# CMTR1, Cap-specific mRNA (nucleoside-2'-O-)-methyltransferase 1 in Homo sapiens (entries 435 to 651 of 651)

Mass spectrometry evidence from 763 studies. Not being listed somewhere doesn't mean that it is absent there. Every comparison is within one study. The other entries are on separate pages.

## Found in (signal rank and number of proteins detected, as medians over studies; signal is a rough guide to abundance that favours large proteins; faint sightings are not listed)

IMR-90 cells [#3900 of 7500 (1 study)]
HFF-1 cells [#3800 of 7200 (2 studies, 3000 to 4700)]
HEL92.1.7 cells [#3500 of 5800 (1 study)]
iPSC-derived cardiomyocytes [#3700 of 6500 (3 studies, 2100 to 4300)]
MDA-MB-231-LM2 cells [#3400 of 5600 (1 study)]
valve interstitial cells [#4000 of 7600 (1 study)]
iPSC-derived myoblasts [#3500 of 5700 (1 study)]
PL-21 cells [#3500 of 5700 (1 study)]
MOLM-13 cells [#3500 of 5800 (3 studies, 2400 to 4200)]
patient-derived tumoroids [#3800 of 6600 (1 study)]
umbilical vein endothelial cells [#3600 of 5900 (3 studies, 2900 to 3700)]
colon organoids [#4000 of 7500 (1 study)]
OCI-AML2 cells [#3600 of 6100 (1 study)]
prostate cancer organoids [#3900 of 7100 (1 study)]
SET-2 cells [#3600 of 5900 (1 study)]
MCF10A cells [#4000 of 7400 (3 studies, 2900 to 5000)]
HUVEC [#4100 of 7500 (4 studies, 3400 to 5500)]
kidney cortex [#3700 of 6200 (1 study)]
thoracic aorta [#3900 of 6800 (1 study)]
N/TERT-1 keratinocytes [#4000 of 6900 (1 study)]
OCI-AML3 cells [#3800 of 6000 (1 study)]
induced hepatocytes [#3700 of 5900 (1 study)]
kidney tubules [#3400 of 5000 (1 study)]
AMO-1 cells [#3600 of 5300 (1 study)]
cultured adipocytes [#3800 of 6000 (1 study)]
iPSC-derived midbrain progenitor cells [#4000 of 6700 (1 study)]
blood neutrophils [#3500 of 5000 (1 study)]
right atrium [#3600 of 5200 (1 study)]
dermal fibroblasts [#3900 of 6200 (4 studies, 3500 to 4800)]
brain endothelial cells [#4600 of 8500 (1 study)]
SIG-M5 cells [#3800 of 5800 (1 study)]
aortic endothelial cells [#4700 of 8600 (1 study)]
endothelial colony forming cells [#4600 of 8300 (1 study)]
SKM-1 cells [#4000 of 6000 (1 study)]
liver metastasis [#4300 of 7000 (1 study)]
OV231 cells [#4400 of 7200 (1 study)]
enteroids [#4100 of 6300 (1 study)]
A549 cells (Homo sapiens with Human adenovirus C serotype 5) [#3900 of 5600 (1 study)]
kidney endothelial cells [#4800 of 8500 (1 study)]
HPAC cells [#4100 of 6100 (1 study)]
colorectal tumor [#4700 of 8000 (2 studies, 3900 to 5500)]
iPSC-derived macrophages [#4400 of 7200 (2 studies, 3200 to 5700)]
transplanted colon organoids [#4300 of 6700 (1 study)]
lung endothelial cells [#4900 of 8500 (1 study)]
MV4-11 cells [#4600 of 7400 (3 studies, 3600 to 4800)]
organotypic epidermis [#4400 of 6700 (1 study)]
NCI-H292 cells [#4200 of 6000 (1 study)]
mammary xenograft tumor (Homo sapiens with Mus musculus) [#4900 of 8100 (1 study)]
left ventricle [#4500 of 6700 (2 studies, 4000 to 4900)]
liver endothelial cells [#5100 of 8400 (1 study)]
microglia [#4800 of 7200 (1 study)]
colon goblet cells [#4600 of 6800 (1 study)]
blood outgrowth endothelial cells [#5200 of 8300 (1 study)]
cardiac endothelial cells [#5300 of 8400 (1 study)]
iPSC-derived dopaminergic neurons [#5700 of 8800 (1 study)]

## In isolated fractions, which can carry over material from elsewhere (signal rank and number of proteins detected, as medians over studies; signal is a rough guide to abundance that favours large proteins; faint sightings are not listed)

Huh7 cells, nucleus [#820 of 4200 (1 study)]
K562 cells, NP-40-soluble fraction [#1000 of 5400 (1 study)]
U2OS cells, nucleus [#790 of 3100 (1 study)]
fibroblasts, nucleus (Homo sapiens with Murine respirovirus) [#1200 of 6600 (1 study)]
fibroblasts, nucleus [#1200 of 6600 (1 study)]
HEK293 cells, soluble fraction [#1000 of 4300 (1 study)]
HEK293T cells, microsomes [#1200 of 5600 (1 study)]
HBEC34-KT cells, culture medium [#1300 of 5000 (1 study)]
Huh7 cells, cytoplasm [#1600 of 5700 (1 study)]

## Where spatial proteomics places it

nucleus [U2OS cells, NCI-H1568 cells, NCI-H1975 cells, NCI-H2009 cells, NCI-H727 cells, Flp-In 293 cells, SGBS preadipocytes, THP-1 cells, CFBE41o- cells]

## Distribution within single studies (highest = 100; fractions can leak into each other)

HCC1569 cells 100, LCC2 cells 84, MCF7 cells 77, HCC1187 cells 73, down to HCC70 cells 44
MDA-MB-231 cells 100, HCC2157 cells 73, HCC1599 cells 66, MDA-MB-468 cells 64, down to SUM185PE cells 45
KG-1 cells 100, NB4 cells 99, EOL-1 cells 92, ME-1 cells 85, down to OCI-AML5 cells 20
SK-MEL-3 cells 100, RPMI-7951 cells 71, SH-4 cells 71, G-361 cells 59, down to A375 cells 50
HEK293T cells 100, SK-N-AS cells 53, Jurkat cells 50, CAL-33 cells 43
U2OS cells 100, HEK293T cells 89, RPE1 cells 54, HCT116 cells 46
HepG2 cells 100, Hep3B cells 71, HLE cells 70, HLF cells 63, down to HuH-6 cells 48
SK-MEL-2 cells 100, NCI-H2030 cells 93, LPS141 cells 84, K562 cells 81, down to Jurkat cells 43
MIA PaCa-2 cells 100, Panc 10.05 cells 84, SW1990 cells 73, PANC-1 cells 67, down to HPAC cells 22
HepG2 cells 100, Hep3B cells 71, HLE cells 70, HLF cells 62, down to PH5CH-LTm cells 46
fractions of MDA-MB-231 cells: small extracellular vesicles 100, blebbisomes 33, large extracellular vesicles 27, motile vesicles 24

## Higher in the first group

human oocytes and preimplantation embryos from clinically discarded material; 2-cell embryo vs germinal vesicle oocyte: 28-fold (n=2)
human A1847 ovarian cancer cells; dBET6-resistant vs parental: 1.9-fold (n=4)
human A549 cells with doxycycline-induced expression of a V5-tagged protein; interferon alpha (500 U/mL, 16 h) vs untreated, in eGFP-expressing cells: 3-fold (n=3)
human A549 lung epithelial cells carrying an ISG15-promoter Renilla reporter (AIR cells); wild-type IFN-beta 10x vs mock: 1.9-fold (n=3)
human A549 lung epithelial cells carrying an ISG15-promoter Renilla reporter (AIR cells); IFN-beta deltaS13 1x vs mock: 1.7-fold (n=3)
human A549 lung epithelial cells carrying an ISG15-promoter Renilla reporter (AIR cells); IFN-beta deltaS13 10x vs mock: 2.2-fold (n=3)
human BT-549 breast cancer cells vs human MCF-10A breast epithelial cells; BT-549 triple-negative breast cancer cells vs non-tumorigenic MCF-10A cells: 2.4-fold (n=9)
human Calu-3 cells; SARS-CoV-2 infection (24 h) vs mock: 1.4-fold (n=3)
human Calu-3 lung adenocarcinoma cells; ancestral SARS-CoV-2 (7 days) vs UV-inactivated ancestral virus: 1.3-fold (n=3)
human Calu-3 lung adenocarcinoma cells; ancestral SARS-CoV-2 (7 days) vs not infected: 1.4-fold (n=3)
human Calu-3 lung adenocarcinoma cells; alpha variant SARS-CoV-2 (7 days) vs not infected: 1.4-fold (n=3)
human gingival fibroblasts cultured in vitro; HSV-1 infection 72 h vs 0 h: 1.6-fold (n=3)
human HAP1 cells; USP18 knockout vs wild type, both treated with IFN: 1.9-fold (n=3)
human HAP1 cells; IFNα2a vs untreated, in USP18 knockout: 2.8-fold (n=3)
human HCCLM3 hepatocellular carcinoma cells; TGFB1 (10 ng/mL, 48 h) vs untreated: 2.4-fold (n=3)
human HCT116 cells with auxin-inducible degron-tagged UPF1; auxin-induced UPF1 depletion (24 h) vs DMSO: 1.6-fold (n=4)
crude chromatin fraction of human HEK293 cells; heat shock vs control: 2-fold (n=3)
crude chromatin fraction of human HEK293 cells; heat shock followed by recovery vs control: 2.1-fold (n=3)
human HEK293 wild-type cells; hypoxia (1% O2, 1 week) vs normoxia (21% O2): 1.8-fold (n=3)
human HFF-1 foreskin fibroblasts; HCMV infection (72 h) vs mock, in wild-type cells: 1.6-fold (n=4)
human HFF-1 foreskin fibroblasts; HCMV infection (48 h) vs mock, in ZAP knockout cells: 2.1-fold (n=4)
cultured human umbilical vein endothelial cells; interferon gamma vs untreated: 1.5-fold (n=3)
H9 human embryonic stem cells differentiating into induced neurons by NGN2 induction; day 1 vs day 0 of neuronal differentiation: 1.3-fold (n=2)
H9 human embryonic stem cells differentiating into induced neurons by NGN2 induction; day 2 vs day 0 of neuronal differentiation: 1.9-fold (n=2)
H9 human embryonic stem cells differentiating into induced neurons by NGN2 induction; day 4 vs day 0 of neuronal differentiation: 2.1-fold (n=2)
H9 human embryonic stem cells differentiating into induced neurons by NGN2 induction; day 6 vs day 0 of neuronal differentiation: 1.8-fold (n=2); this study has 2 more such comparisons
human induced pluripotent stem cells 201B7 vs human dermal fibroblasts HDF1388 in culture; iPSC 201B7 vs parental dermal fibroblasts: 2.5-fold (n=3)
human induced pluripotent stem cells differentiated into keratinocytes in culture; passage 0 vs day 17 of differentiation: 1.5-fold (n=5)
human KOLF2.1J iPSCs differentiated into neurons in culture; day 3 of neuronal differentiation vs undifferentiated iPSCs: 2.2-fold (n=5)
human NGN3-inducible iPSC-derived neurons (NGN3m line) differentiated in culture; day 3 vs day 0 of doxycycline-induced NGN3 differentiation: 2.6-fold (n=3)
human Ff-I01 iPSCs differentiated into hepatocyte-like cells in 2D culture; day 7 of differentiation vs day 0 iPSCs: 1.3-fold (n=3)
human Ff-I01 iPSCs differentiated into hepatocyte-like cells in 2D culture; day 9 of differentiation vs day 0 iPSCs: 1.4-fold (n=3)
liver tissue from patients with hepatocellular carcinoma; hepatocellular carcinoma tumor vs adjacent non-tumor tissue: 2.9-fold (n=124)
formalin-fixed paraffin-embedded liver tissue from patients with hepatocellular carcinoma; lymphocyte-rich hepatocellular carcinoma vs adjacent normal tissue: 1.6-fold (n=13)
early-stage non-small cell lung cancer tumours; large cell neuroendocrine carcinoma vs adenocarcinoma: 1.5-fold (n=10)
human MCF7 breast cancer cells; STARD7 shRNA knockdown vs control shRNA: 1.6-fold (n=3)
human MDA-MB-231 breast cancer cells vs human MCF-10A breast epithelial cells; MDA-MB-231 triple-negative breast cancer cells vs non-tumorigenic MCF-10A cells: 8-fold (n=9)
human MDA-MB-231 triple-negative breast cancer cells; radioresistant vs parental (radiosensitive): 1.7-fold (n=3)
human MHH-ES-1 Ewing sarcoma cells with doxycycline-inducible EWSR1-FLI1 shRNA; doxycycline-induced EWSR1-FLI1 knockdown vs untreated: 1.6-fold (n=3)
in vitro polarized macrophages derived from blood monocytes of healthy donors; M1 polarization (LPS + IFN-gamma) vs M2 polarization (IL-4 + IL-13): 2.6-fold (n=3)
human NCI-H1944 lung adenocarcinoma cells; IFN-γ (48 h) vs no IFN-γ, both with negative control siRNA: 1.3-fold (n=3)
human NCI-H1944 lung adenocarcinoma cells; IFN-γ (48 h) vs no IFN-γ, both with PTP4A1 siRNA: 1.3-fold (n=3)
human PaTu-8902 pancreatic cancer cells; 5 uM brequinar (7 days) vs DMSO: 1.5-fold (n=3)
human SW620 colorectal adenocarcinoma cells; Pladienolide B (1.5 nM, 48 h) vs untreated: 1.3-fold (n=3)
human THP-1 monocytic cells; 40 nM bis-HTE-dd-cGAMP for 18 h vs untreated: 1.9-fold (n=4)
PMA-differentiated human THP-1 macrophages; heat-inactivated MVA (12 h) vs mock-infected (12 h): 1.7-fold (n=2)
PMA-differentiated human THP-1 macrophages; LPS + IFNγ (48 h) vs PBS control: 5-fold (n=4)
human TOV-112D ovarian cancer cells treated with transfection reagent; tRNALeu(TAA) transfection vs no tRNA, both with 100 nM camptothecin: 1.6-fold (n=3)
human U1 promonocytic cells latently infected with HIV-1; DON vs untreated: 1.3-fold (n=3)
human U1 promonocytic cells latently infected with HIV-1; DON plus prostratin vs untreated: 1.3-fold (n=3)

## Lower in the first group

human 1BR3-hTERT immortalized fibroblasts; 6 Gy irradiation (48 h) vs untreated, in PBRM1 knockout cells: 1.4-fold (n=2)
human 22Rv1 prostate cancer cells; PeS-9 (4 µM, 48 h) vs DMSO vehicle: 1.6-fold (n=3)
engineered cardiac microtissues from human embryonic stem cell-derived cardiomyocytes and fibroblasts; hESC-macrophage engraftment vs no macrophages, day 14: 1.9-fold (n=9)
cultured human cells; STM METTL3 inhibitor vs DMSO: 1.4-fold (n=4)
human HEK293T cells; chronic heat stress 39 °C for 4 days vs 37 °C, wild type: 1.8-fold (n=3)
human HEK293T cells; chronic heat stress 39 °C for 4 days vs 37 °C, Hsp90α knockout: 1.7-fold (n=3)
human HEK293T cells; chronic heat stress 39 °C for 4 days vs 37 °C, Hsp90β knockout: 1.6-fold (n=3)
human HEK293T cells; cPDS vs untreated: 1.7-fold (n=5)
CD34-positive hematopoietic stem cells from mobilized peripheral blood of healthy donors, expanded in vitro; 14 days on 3D PDMS scaffolds vs day 0: 1.5-fold (n=4)
human HMC3 microglial cells; narciclasine (24 h) vs DMSO: 1.6-fold (n=3)
human HMC3 microglial cells; Torin2 (24 h) vs DMSO: 1.8-fold (n=3)
human HT-29 colorectal adenocarcinoma cells; 25 µM mitragynine (24 h) vs DMSO vehicle: 3.2-fold (n=5)
human imBMEP-A immortalized bone marrow erythroid progenitor cells; day 7 vs day 0 of differentiation: 2.4-fold (n=8)
NP-40-soluble fraction of human IMR90 lung fibroblasts; replicative senescent vs proliferative: 1.6-fold (n=4)
proliferative early-passage human IMR90 lung fibroblasts; Inflachromene (5 days) vs untreated: 1.8-fold (n=3)
proliferative early-passage human IMR90 lung fibroblasts; DMAG-17 (3 days) vs untreated: 2.3-fold (n=3)
proliferative early-passage human IMR90 lung fibroblasts; serum starvation (0.01% FBS, 1 day) vs complete medium: 1.5-fold (n=3)
human induced pluripotent stem cells differentiated into keratinocytes in culture; day 17 of differentiation vs day 0: 1.5-fold (n=5)
human KOLF2.1J iPSCs differentiated into neurons in culture; day 28 of neuronal differentiation vs undifferentiated iPSCs: 1.6-fold (n=5)
human NGN3-inducible iPSC-derived neurons (NGN3m line) differentiated in culture; day 5 vs day 3 of doxycycline-induced NGN3 differentiation: 2.8-fold (n=3)
human Ff-I01 iPSCs differentiated into hepatocyte-like cells in 2D culture; day 13 of differentiation vs day 0 iPSCs: 1.6-fold (n=3)
human K562 cells with SNORD98 gene inactivated; PMA vs untreated, in SNORD98-inactivated cells: 1.5-fold (n=4)
human LNCaP cells grown in charcoal-stripped serum medium; 10 nM R1881 vs ethanol vehicle: 1.6-fold (n=3)
human MDA-MB-231 breast cancer cells; palbociclib (7 days) vs DMSO, in serum-containing medium: 1.6-fold (n=2)
human MDA-MB-231 breast cancer cells; palbociclib (7 days) vs DMSO, serum-free medium for the last 24 h: 1.5-fold (n=3)
primary human myotubes differentiated in culture from skeletal muscle myoblasts in serum-free medium; IGF1 supplementation vs none, day 9 of differentiation: 1.6-fold (n=4)
primary human myotubes differentiated in culture from skeletal muscle myoblasts in serum-free medium; IGF1 supplementation vs none, day 10 of differentiation: 1.5-fold (n=4)
pancreatic cells differentiated in vitro from human embryonic stem cell line HUES8; day 59 duct-like organoids vs day 13 pancreatic progenitors: 1.4-fold (n=3)
human SH-SY5Y neuroblastoma cells; FT671 vs DMSO, undifferentiated: 2.2-fold (n=3)
human SH-SY5Y neuroblastoma cells; differentiation for 10 days vs undifferentiated, wild type: 1.6-fold (n=3)
human WI-38 fibroblast cells; aging vs control: 2.5-fold

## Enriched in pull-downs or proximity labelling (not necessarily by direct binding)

streptavidin pull-downs from human 16HBE bronchial epithelial cells; CAR-BirA BioID vs control construct: 13-fold (n=4)
streptavidin pull-downs of biotinylated proteins from human A549 cells expressing BRD9-TurboID vs streptavidin pull-downs of biotinylated proteins from human A549 cells expressing mCherry-TurboID; BRD9-TurboID vs mCherry-TurboID control: 2.2-fold (n=3)
immunoprecipitates from cultured human cells carrying a control Renilla sgRNA; DHX15 pull-down vs control IgG: 610-fold (n=3)
streptavidin pull-downs of biotinylated proteins from human cells with doxycycline-inducible TurboID fusions; RAF1 catalytic domain-TurboID vs GFP-TurboID, both in full medium: 2.1-fold (n=3)
streptavidin pull-downs of biotinylated proteins from human cells with doxycycline-inducible TurboID fusions; RAF1 catalytic domain-TurboID vs GFP-TurboID, both amino acid starved for 30 min: 2.2-fold (n=3)
streptavidin pull-downs from human cells expressing miniTurbo-OPTN-GFP; biotin labeling vs no biotin, both after bafilomycin A1 pretreatment: 5.7-fold (n=4)
streptavidin pull-downs of biotinylated proteins from human HAP1 cells; TurboID-PARP7 pull-down vs parental cells without TurboID: 33-fold (n=3)
streptavidin pull-downs from human HCT116 cells; ZC3H4-TurboID pull-down vs wild-type control pull-down: 3.3-fold (n=5)
co-immunoprecipitations from human HEK293 cells; PLPBP co-immunoprecipitation vs control IgG: quantified only in PLPBP IP (n=4)
streptavidin pull-downs from human HEK293 cells; EHMT2-BirA*Flag pull-down vs BirA*Flag alone: 7.7-fold (n=3)
streptavidin pull-downs from human HEK293 cells; BirA*Flag-tLT330 pull-down vs BirA*Flag alone: 2.7-fold (n=3)
streptavidin pull-downs from human HEK293 cells; tLT330-BirA*Flag pull-down vs BirA*Flag alone: 4.8-fold (n=3)
streptavidin pull-downs of probe-labelled HEK293 cell lysate; alkyne probe ABP816 pull-down vs DMSO: 2.4-fold (n=3)
pull-downs with recombinant AMP-Rlig1 from lysates of human HEK293 Rlig1-knockout cells vs pull-downs with beads alone from lysates of human HEK293 Rlig1-knockout cells; AMP-Rlig1 pull-down vs bead control, menadione-treated cells: 4-fold (n=3)
anti-GFP chromatin pull-downs from human HEK293T cells with doxycycline-induced GFP-tagged protein; ZBTB11-GFP pull-down vs GFP alone: quantified only in ZBTB11-GFP (n=2)
anti-GFP chromatin pull-downs from human HEK293T cells with doxycycline-induced GFP-tagged protein; ZBTB7A-GFP pull-down vs GFP alone: quantified only in ZBTB7A-GFP (n=2)
streptavidin pull-downs of biotinylated proteins from live human HEK293T cells expressing APEX2 constructs; APEX2-lamin A fusion vs free APEX2: 3.4-fold (n=4)
anti-FLAG pull-downs from human HEK293T cells; NUDT5-3xFlag pull-down vs untagged control pull-down: 3.2-fold (n=3, technical repeats)
streptavidin pull-downs with biotinylated monobodies from human K562 cell lysate; AS25 monobody pull-down vs HA4 Y87A control monobody pull-down: quantified only in AS25 (n=3)
RIME pull-downs from human MCF-7 cells; TRIM24 pull-down vs IgG: quantified only in MCF-7 TRIM24 (n=4)
streptavidin pull-downs of biotinylated proteins from human MRC-5/hTERT lung fibroblasts expressing TurboID fusions; IFNAR2-TurboID vs Lyn11-GFP-TurboID, no IFN-α2: quantified only in IFNAR2 0 min (n=3)
streptavidin pull-downs of biotinylated proteins from human MRC-5/hTERT lung fibroblasts expressing TurboID fusions; IFNAR2-TurboID vs Lyn11-GFP-TurboID, both with IFN-α2 for 60 min: quantified only in IFNAR2 60 min (n=3)
nucleic acid affinity pull-downs from lysates of human THP-1 cells; 5' triphosphate ssRNA vs 5' hydroxyl ssRNA: 23-fold (n=3)
nucleic acid affinity pull-downs from lysates of human THP-1 cells; 5' cap ssRNA vs 5' hydroxyl ssRNA: 2800-fold (n=3)
nucleic acid affinity pull-downs from lysates of human THP-1 cells; 5' cap0 ssRNA vs 5' hydroxyl ssRNA: 2100-fold (n=3)
nucleic acid affinity pull-downs from lysates of human THP-1 cells; 5' cap1 ssRNA vs 5' hydroxyl ssRNA: 310-fold (n=3)
streptavidin pull-downs from human U2OS cell lines stably expressing TurboID constructs; TurboID-PML wild type vs TurboID alone: quantified only in PML WT (n=3)
anti-HA pull-downs of the chromatin fraction from human U2OS SPT6-AID cells; HA-RPB3 pull-down vs untagged control pull-down: quantified only in HA-RPB3 control (n=3)

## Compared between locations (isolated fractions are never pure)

Homo sapiens; blood outgrowth endothelial cells vs umbilical vein endothelial cells, both untreated: 1.7-fold lower (n=3)
Homo sapiens HEK293F cells; nuclear fraction vs cytoplasmic fraction: 2.2-fold higher (n=4)
human HEK293T cells expressing cleavable epitope-tagged REEP5; microsomes vs cell lysate: 1.4-fold lower (n=3)
Homo sapiens; HepG2 cells vs PH5CH hepatocytes: 1.8-fold higher (n=3)
Homo sapiens; KURAMOCHI vs NIHOVCAR3 cells: 1.5-fold higher (n=6)
sorted cells of the IDH1-mutant astrocytoma-derived line LGG275 after growth factor withdrawal; CD44-negative GLAST-negative oligodendrocyte-like cells vs CD44-positive GLAST-positive astrocyte-like cells: 1.6-fold higher (n=3)
extracellular vesicles from human MDA-MB-231 breast cancer cells; MoVes vs small EVs: 4-fold lower (n=3)
Homo sapiens; islets vs exocrine tissue, non-pregnant: 1.7-fold higher (n=6)
Homo sapiens; PC3 vs 22RV1 cells, both vehicle controls in full medium: 3.2-fold higher (n=2)

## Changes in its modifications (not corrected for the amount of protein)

K123 acetylation (Q8N1G2): human HAP1 cells; MS-275 (3 µM, 24 h) vs untreated: 1.3-fold higher (n=3)
K14 acetylation (Q8N1G2): human HAP1 cells; MS-275 (3 µM, 6 h) vs untreated: 1.3-fold higher (n=3)
K14 acetylation (Q8N1G2): human HAP1 cells; MS-275 (3 µM, 24 h) vs untreated: 2.5-fold higher (n=3)
S26 phosphorylation (Q8N1G2): human OVCAR5 ovarian cancer cells; cisplatin for 24 h vs untreated, V5-CT45 cells: 2.2-fold higher (n=4)
S28 phosphorylation (Q8N1G2): human 59M ovarian cancer cells; CT45 siRNA vs control siRNA, untreated: 3-fold higher (n=4)
S28 phosphorylation (Q8N1G2): human OVCAR5 ovarian cancer cells; cisplatin for 24 h vs untreated, V5-CT45 cells: 4.7-fold higher (n=4)
S31 phosphorylation (Q8N1G2): human HMEC-1 microvascular endothelial cells; calcium ionophore-derived EVs (30 min) vs PBS: 1.9-fold lower (n=3)
S31 phosphorylation (Q8N1G2): human OVCAR5 ovarian cancer cells; cisplatin for 24 h vs untreated, V5-CT45 cells: 4.5-fold higher (n=4)
S31 phosphorylation (Q8N1G2): human T24 bladder cancer cells; hypoxia and glucose deprivation vs normoxia and glucose-replete: 1.8-fold higher (n=3)
S51 phosphorylation (Q8N1G2): human OVCAR5 ovarian cancer cells; cisplatin for 24 h vs untreated, V5 control cells: 4.2-fold higher (n=4)
S51 phosphorylation (Q8N1G2): human OVCAR5 ovarian cancer cells; cisplatin for 24 h vs untreated, V5-CT45 cells: 2-fold higher (n=4)
S51 phosphorylation (Q8N1G2): human SW837 colorectal cancer cells; MRTX1257 (72 h) vs DMSO: 3-fold higher (n=4)
S53 phosphorylation (Q8N1G2): human OVCAR5 ovarian cancer cells; cisplatin for 24 h vs untreated, V5-CT45 cells: 1.7-fold higher (n=4)
S53 phosphorylation (Q8N1G2): human retinal pigment epithelial cells; USP7 inhibitor (2 h) vs untreated: 1.7-fold lower (n=3)
S53 phosphorylation (Q8N1G2): human retinal pigment epithelial cells; USP7 inhibitor (4 h) vs untreated: 2.1-fold lower (n=2)
S53 phosphorylation (Q8N1G2): human retinal pigment epithelial cells; okadaic acid vs untreated: 2.3-fold lower (n=3)
S55 phosphorylation (Q8N1G2): human MIA PaCa-2 pancreatic cancer cells; MRTX1257 (24 h) vs DMSO: 1.5-fold higher (n=4)
S55 phosphorylation (Q8N1G2): human SW837 colorectal cancer cells; MRTX1257 (24 h) vs DMSO: 1.7-fold higher (n=4)
S55 phosphorylation (Q8N1G2): human SW837 colorectal cancer cells; MRTX1257 (72 h) vs DMSO: 4.6-fold higher (n=4)
S63 phosphorylation (Q8N1G2): human 59M ovarian cancer cells; CT45 siRNA vs control siRNA, untreated: 1.6-fold higher (n=4)
S63 phosphorylation (Q8N1G2): human 59M ovarian cancer cells; CT45 siRNA vs control siRNA, carboplatin: 2-fold higher (n=4)
S66 phosphorylation (Q8N1G2): human 59M ovarian cancer cells; CT45 siRNA vs control siRNA, carboplatin: 2-fold higher (n=4)
S66 phosphorylation (Q8N1G2): human SW-480 colorectal adenocarcinoma cells; LB-100 (4 µM, 12 h) vs untreated: 1.7-fold higher (n=4)